== BT_3959 (SusD homolog) in Bacteroides thetaiotaomicron ==

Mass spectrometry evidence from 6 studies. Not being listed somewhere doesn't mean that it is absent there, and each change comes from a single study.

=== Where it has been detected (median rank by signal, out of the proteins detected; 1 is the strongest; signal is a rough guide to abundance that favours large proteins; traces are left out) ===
* cultured cells | no. 420 of 2000 (3 studies, 260 to 750)
* cultured cells (Bacteroides thetaiotaomicron with Agathobacter rectalis) | no. 590 of 2000 (1 study)

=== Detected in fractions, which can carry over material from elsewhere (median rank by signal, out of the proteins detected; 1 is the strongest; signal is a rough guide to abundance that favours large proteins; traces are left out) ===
* cultured cells, outer membrane vesicles | no. 33 of 760 (1 study)
* cultured cells, membranes | no. 410 of 3200 (1 study)

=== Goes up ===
* Bacteroides thetaiotaomicron VPI-5482 cultures in minimal medium; egg-white protein vs yeast protein as sole carbon source: quantified only in Egg white (n=4)
* whole cells of Bacteroides thetaiotaomicron VPI-5482; ppGpp0 in rokA deletion vs rokA deletion alone: 1.7× (n=5)

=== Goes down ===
* outer membrane vesicles from cultures of Bacteroides thetaiotaomicron VPI-5482; glucose-6-phosphate dehydrogenase (BT1221) deletion vs wild type: 5.2× (n=5)
* whole cells of Bacteroides thetaiotaomicron VPI-5482; BT1221 (G6PDH) deletion vs wild type: 2.5× (n=6)
* whole cells of Bacteroides thetaiotaomicron VPI-5482; rokA (glucokinase) deletion vs wild type: 2.5× (n=5)
* whole cells of Bacteroides thetaiotaomicron VPI-5482; rokA deletion in ppGpp0 background vs ppGpp0 alone: 1.6× (n=6)